== CTHT_0047080 Ribosomal protein L19, Chaetomium thermophilum [G0S9T3] ==

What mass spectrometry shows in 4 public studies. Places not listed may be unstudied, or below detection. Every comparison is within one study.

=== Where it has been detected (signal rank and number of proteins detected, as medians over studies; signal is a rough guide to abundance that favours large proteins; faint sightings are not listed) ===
  cultured cells; #93 of 5000 (1 study)
  mycelium; #88 of 3700 (1 study)

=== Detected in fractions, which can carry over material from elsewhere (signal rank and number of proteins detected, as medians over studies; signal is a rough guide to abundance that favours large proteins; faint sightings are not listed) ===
  cultured cells, high-molecular-weight SEC fractions; #290 of 3000 (1 study)

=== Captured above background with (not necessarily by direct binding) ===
  Naa15 pull-down vs untagged wild-type control, in IgG-Sepharose TAP pull-outs from mycelium of Chaetomium thermophilum: 3.1× (n=3)